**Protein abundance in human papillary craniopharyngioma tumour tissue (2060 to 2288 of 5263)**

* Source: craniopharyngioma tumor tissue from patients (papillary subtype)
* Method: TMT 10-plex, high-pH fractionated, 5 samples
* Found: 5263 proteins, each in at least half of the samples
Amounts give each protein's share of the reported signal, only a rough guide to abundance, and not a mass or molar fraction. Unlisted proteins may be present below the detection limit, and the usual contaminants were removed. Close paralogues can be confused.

Gene or accession,Protein name,Share (ppm)
SRPRA,Signal recognition particle receptor subunit alpha,60
BCL2L13,Bcl-2-like protein 13,60
COII,Cytochrome c oxidase subunit 2,60
PRKAR2B,cAMP-dependent protein kinase type II-beta regulatory subunit,60
PRMT5,Protein arginine N-methyltransferase 5,60
A8K3S1,Glucosamine-6-phosphate isomerase,60
B2RDH6,"cDNA, FLJ96613, highly similar to Homo sapiens vacuolar protein sorting 33A (yeast) (VPS33A), mRNA",60
TMEM126A,Transmembrane protein 126A,60
CC2D1A,Coiled-coil and C2 domain-containing protein 1A,60
SLC30A7,Zinc transporter 7,60
CIB1,Calcium and integrin-binding protein 1,60
RAB5B,Ras-related protein Rab-5B,60
SNX3,Sorting nexin-3,59
FAAH,Fatty-acid amide hydrolase 1,59
HDAC1,Histone deacetylase,59
UBE2L3,Ubiquitin-conjugating enzyme E2 L3,59
SHINC3,SHINC3,59
AP1S1,AP-1 complex subunit sigma-1A,59
MTX3,Metaxin-3,59
RPS6KA3,Ribosomal protein S6 kinase alpha-3,59
NANS,N-acetylneuraminate-9-phosphate synthase,59
CPSF6,Cleavage and polyadenylation specificity factor subunit 6,59
B7Z6F7,"cDNA FLJ61705, highly similar to Symplekin",59
DCAKD,Dephospho-CoA kinase domain-containing protein,59
PIGK,GPI-anchor transamidase,59
SGTA,Small glutamine-rich tetratricopeptide repeat-containing protein alpha,59
BOP1,Ribosome biogenesis protein BOP1,59
C8A,Complement component C8 alpha chain,58
KLKB1,Plasma kallikrein,58
B4DR36,"cDNA FLJ56414, highly similar to Homo sapiens proline-, glutamic acid-, leucine-rich protein 1 (PELP1), mRNA",58
APOL2,Apolipoprotein L2,58
GFM2,"Ribosome-releasing factor 2, mitochondrial",58
WDR57,U5 small nuclear ribonucleoprotein 40 kDa protein,58
MMAA,MMAA protein,58
EDC4,Enhancer of mRNA-decapping protein 4,58
SLC25A10,Mitochondrial dicarboxylate carrier,58
SLC44A1,Choline transporter-like protein 1,58
SPON1,Spondin-1,58
TNS3,Tensin-3,58
GRN,Progranulin,58
RANBP1,Ran-specific GTPase-activating protein,58
TTLL12,"Tubulin tyrosine ligase-like family, member 12, isoform CRA_a",58
CHMP2A,Charged multivesicular body protein 2a,58
B4E3D4,"cDNA FLJ56293, highly similar to Transmembrane glycoprotein NMB",58
PPM1L,Protein phosphatase 1L,58
PTPRJ,Receptor-type tyrosine-protein phosphatase eta,58
A8K9B2,"cDNA FLJ76725, highly similar to Homo sapiens L-2-hydroxyglutarate dehydrogenase (L2HGDH), mRNA",58
ARHGDIB,Rho GDP-dissociation inhibitor 2,58
CEPT1,"Choline/ethanolamine phosphotransferase 1, isoform CRA_b",58
A8K249,Caspase-1,58
RBP1,"Retinol binding protein 1, cellular",58
MXRA5,Matrix-remodeling-associated protein 5,58
EXOC3,Exocyst complex component 3,58
HEL-S-115,SH3 domain-binding glutamic acid-rich-like protein,58
SDR16C5,Epidermal retinol dehydrogenase 2,58
SCAMP3,Secretory carrier-associated membrane protein 3,58
RPS15A,Small ribosomal subunit protein uS8,58
MX1,Interferon-induced GTP-binding protein Mx1,58
ADSS2,Adenylosuccinate synthetase isozyme 2,58
METAP2,Methionine aminopeptidase 2,58
APOA1BP,NAD(P)H-hydrate epimerase,58
GOLPH3,Golgi phosphoprotein 3,57
AGR2,AGR2,57
CHERP,Calcium homeostasis endoplasmic reticulum protein,57
PCOLCE,Procollagen C-endopeptidase enhancer 1,57
ECHDC1,Ethylmalonyl-CoA decarboxylase,57
TRIOBP,TRIO and F-actin-binding protein,57
SCGN,Secretagogin,57
SFRS2,"Splicing factor, arginine/serine-rich 2, isoform CRA_a",57
TXLNA,Alpha-taxilin,57
APPL1,DCC-interacting protein 13-alpha,57
NDUFB4,NADH dehydrogenase [ubiquinone] 1 beta subcomplex subunit 4,57
B2RAD8,"cDNA, FLJ94852, highly similar to Homo sapiens eukaryotic translation initiation factor 2C, 1 (EIF2C1), mRNA",57
NRCAM,NRCAM protein,57
PRKRA,Interferon-inducible double-stranded RNA-dependent protein kinase activator A,57
MRPL46,Large ribosomal subunit protein mL46,57
QSOX1,Sulfhydryl oxidase 1,57
DGUOK,Deoxyguanosine kinase isoform 1,57
C8orf82,UPF0598 protein C8orf82,57
PPP6C,Serine/threonine-protein phosphatase 6 catalytic subunit,57
SDCBP,"Syndecan binding protein (Syntenin), isoform CRA_a",57
TMEM245,Transmembrane protein 245,57
A8K335,"cDNA FLJ76254, highly similar to Homo sapiens gamma-glutamyl hydrolase (GGH), mRNA",57
SURF1,SURF1-like protein,56
B4DR05,"alpha-1,2-Mannosidase",56
MRPS35,Small ribosomal subunit protein mS35,56
CETN2,Centrin-2,56
OLFML3,Olfactomedin-like protein 3,56
A0A140VJF4,Biliverdin reductase A,56
CD46,Membrane cofactor protein,56
B4DEF8,"cDNA FLJ61100, highly similar to 39S ribosomal protein L45, mitochondrial",56
G3BP1,Ras GTPase-activating protein-binding protein 1,56
LUC7L3,"Cisplatin resistance-associated overexpressed protein, isoform CRA_b",56
B3KN29,PRA1 family protein,56
SPG7,Mitochondrial inner membrane m-AAA protease component paraplegin,56
SH3PXD2B,SH3 and PX domain-containing protein 2B,56
RAB13,RAB13 protein,56
HIP1,Huntingtin-interacting protein 1,56
CDK11B,Cyclin-dependent kinase 11B,56
SEC11C,Signal peptidase complex catalytic subunit SEC11C,56
TAX1BP3,Tax1-binding protein 3,56
SMCHD1,Structural maintenance of chromosomes flexible hinge domain-containing protein 1,55
VAV2,Guanine nucleotide exchange factor VAV2,55
RELA,Transcription factor p65,55
IGF2BP2,Insulin-like growth factor 2 mRNA-binding protein 2,55
KIAA1012,"KIAA1012, isoform CRA_b",55
SNRPE,Small nuclear ribonucleoprotein E,55
Q9UL78,Myosin-reactive immunoglobulin light chain variable region,55
UBE2I,SUMO-conjugating enzyme,55
S100B,Protein S100-B,55
ACBD3,Golgi resident protein GCP60,55
ENPP1,Ectonucleotide pyrophosphatase/phosphodiesterase family member 1,55
SARA1,SARA1 protein,55
NUBPL,Iron-sulfur cluster transfer protein NUBPL,55
CD5L,CD5 antigen-like,55
Fam20A,"Family with sequence similarity 20, member A",55
HEL-S-304,"6-phosphogluconolactonase, isoform CRA_b",55
COX15,Heme A synthase COX15,55
A8KAL2,"cDNA FLJ76981, highly similar to Homo sapiens golgi autoantigen, golgin subfamily a, 5 (GOLGA5), mRNA",55
CLPB,Mitochondrial disaggregase,55
ADAM9,Disintegrin and metalloproteinase domain-containing protein 9,55
TMOD1,Tropomodulin-1,55
PLIN2,Perilipin-2,55
WDR18,WD repeat-containing protein 18,54
COL4A6,Collagen alpha-6(IV) chain,54
MRPL20,Large ribosomal subunit protein bL20m,54
PLSCR1,Phospholipid scramblase 1,54
DCTN4,Dynactin subunit 4,54
BNIP1,Vesicle transport protein SEC20,54
SCIN,Scinderin,54
ARGLU1,Arginine and glutamate-rich protein 1,54
OXSR1,"Oxidative-stress responsive 1, isoform CRA_a",54
HINT1,Adenosine 5'-monophosphoramidase HINT1,54
U2AF1,U2 small nuclear RNA auxillary factor 1 isoform a,54
CENPV,Centromere protein V,54
GCSH,"Glycine cleavage system H protein, mitochondrial",54
SF3A2,SF3A2 protein,54
VAMP8,Vesicle-associated membrane protein 8,54
PACSIN3,"Protein kinase C and casein kinase substrate in neurons 3, isoform CRA_b",54
PTN,"Pleiotrophin (Heparin binding growth factor 8, neurite growth-promoting factor 1), isoform CRA_a",54
IFITM1,"Interferon induced transmembrane protein 1 (9-27), isoform CRA_a",54
PDAP1,28 kDa heat- and acid-stable phosphoprotein,54
A0A140VK53,Testicular secretory protein Li 53,54
A8K6K2,"cDNA FLJ75877, highly similar to Homo sapiens 5'-nucleotidase, cytosolic II (NT5C2), mRNA",53
DDX19B,ATP-dependent RNA helicase DDX19B,53
PRKACA,"Protein kinase, cAMP-dependent, catalytic, alpha, isoform CRA_c",53
Q5U086,Serine/threonine-protein phosphatase,53
A8K9L8,"cDNA FLJ76964, highly similar to Homo sapiens tropomodulin 2 (neuronal) (TMOD2), mRNA",53
JAGN1,Protein jagunal homolog 1,53
AOC3,Amine oxidase [copper-containing] 3,53
PRNP,Major prion protein,53
NADH4,NADH-ubiquinone oxidoreductase chain 4,53
LRRC8E,Volume-regulated anion channel subunit LRRC8E,53
NMT1,Glycylpeptide N-tetradecanoyltransferase 1,53
VPS11,"Vacuolar protein sorting 11 (Yeast), isoform CRA_a",53
MRPL48,Large ribosomal subunit protein mL48,53
DPP3,Dipeptidyl peptidase 3,53
FAM120C,Constitutive coactivator of PPAR-gamma-like protein 2,52
FARSA,Phenylalanine--tRNA ligase alpha subunit,52
STMN1,Stathmin,52
TBC1D15,TBC1 domain family member 15,52
GLCE,D-glucuronyl C5-epimerase,52
UBQLN4,Ubiquilin-4,52
DDAH1,"Dimethylarginine dimethylaminohydrolase 1, isoform CRA_b",52
CLPX,"ClpX caseinolytic peptidase X homolog (E. coli), isoform CRA_a",52
S100A4,Protein S100-A4,52
PLS1,Plastin-1,52
MRPL47,Large ribosomal subunit protein uL29m,52
TP53I3,Quinone oxidoreductase PIG3,52
VPS25,"Vacuolar protein sorting 25 (Yeast), isoform CRA_a",52
YLPM1,YLP motif-containing protein 1,52
FOXRED1,FAD-dependent oxidoreductase domain-containing protein 1,52
HMGN1,Non-histone chromosomal protein HMG-14,52
BLVRB,Flavin reductase (NADPH),52
MBLAC2,Acyl-coenzyme A thioesterase MBLAC2,52
NCKAP1L,Nck-associated protein 1-like,52
MRPL24,Large ribosomal subunit protein uL24m,52
ATP6V1G1,V-type proton ATPase subunit G 1,52
RPA2,Replication protein A 32 kDa subunit,52
ACOT2,"Acyl-coenzyme A thioesterase 2, mitochondrial",52
ARHGEF12,Rho guanine nucleotide exchange factor 12,52
GUK1,"Guanylate kinase 1, isoform CRA_b",51
KIAA2013,Uncharacterized protein KIAA2013,51
RUFY3,Protein RUFY3,51
MRPL50,Large ribosomal subunit protein mL50,51
A8KAH3,"cDNA FLJ75170, highly similar to Homo sapiens synaptotagmin-like 1, mRNA",51
BPNT1,"3'(2'),5'-bisphosphate nucleotidase 1",51
H6PD,GDH/6PGL endoplasmic bifunctional protein,51
YARS2,"Tyrosine--tRNA ligase, mitochondrial",51
D7RF68,AGTRAP-BRAF fusion protein,51
EIF4H,Eukaryotic translation initiation factor 4H,51
LAMTOR3,Ragulator complex protein LAMTOR3,51
EIF1AY,"Eukaryotic translation initiation factor 1A, Y-chromosomal",51
RETREG3,Reticulophagy regulator 3,50
TMEM70,"Transmembrane protein 70, mitochondrial",50
SORBS1,Sorbin and SH3 domain-containing protein 1,50
FBN2,Fibrillin-2,50
ABI1,Abl interactor 1,50
PEDS1-UBE2V1,HCG2044781,50
ASAP2,"Arf-GAP with SH3 domain, ANK repeat and PH domain-containing protein 2",50
UBQLN2,Ubiquilin-2,50
TRA2A,Transformer-2 protein homolog alpha,50
PRPF31,U4/U6 small nuclear ribonucleoprotein Prp31,50
SRC,Proto-oncogene tyrosine-protein kinase Src,50
PFN2,Profilin,50
HDHD5,Haloacid dehalogenase-like hydrolase domain-containing 5,50
DNPEP,Aspartyl aminopeptidase,50
NUTF2,Nuclear transport factor 2,50
B4DGE7,"cDNA FLJ61235, weakly similar to WD repeat protein YBL104C",50
SLC35A4,SLC35A4 upstream open reading frame protein,50
FNDC3B,Fibronectin type III domain-containing protein 3B,50
COG7,Component of oligomeric golgi complex 7 isoform 1,50
TOMM5,Mitochondrial import receptor subunit TOM5 homolog,50
E5KT65,DNA-directed RNA polymerase subunit RPABC1,50
RHOC,Rho-related GTP-binding protein RhoC,50
ALG1,Chitobiosyldiphosphodolichol beta-mannosyltransferase,50
SCUBE3,"Signal peptide, CUB and EGF-like domain-containing protein 3",50
BRK1,Protein BRICK1,50
TBCB,Tubulin-folding cofactor B,50
TIMMDC1,"Complex I assembly factor TIMMDC1, mitochondrial",50
FKBP15,Peptidylprolyl isomerase,50
Q59HH3,Trifunctional purine biosynthetic protein adenosine-3,50
CDC73,Parafibromin,49
HEL-S-74,Lactoylglutathione lyase,49
GPX3,Glutathione peroxidase 3,49
PTPA,Serine/threonine-protein phosphatase 2A activator,49
GALNT1,Polypeptide N-acetylgalactosaminyltransferase,49
CLINT1,Clathrin interactor 1 isoform 2,49
VPS26B,"Vacuolar protein sorting 26 homolog B (Yeast), isoform CRA_a",49